# GATD1, Glutamine amidotransferase class 1 domain containing 1 in Macaca fascicularis [A0A2K5UIB0]

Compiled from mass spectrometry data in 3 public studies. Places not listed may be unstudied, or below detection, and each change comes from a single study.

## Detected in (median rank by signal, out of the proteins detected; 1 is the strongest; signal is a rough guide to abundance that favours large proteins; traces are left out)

- spinal cord  no. 2700 of 5200 (1 study)
- liver  no. 2600 of 4300 (1 study)
- cerebral cortex  no. 3000 of 5300 (1 study)

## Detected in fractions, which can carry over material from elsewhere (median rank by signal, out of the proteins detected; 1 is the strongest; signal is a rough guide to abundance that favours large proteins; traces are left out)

- cerebral cortex, synaptosomes  no. 1100 of 7900 (1 study)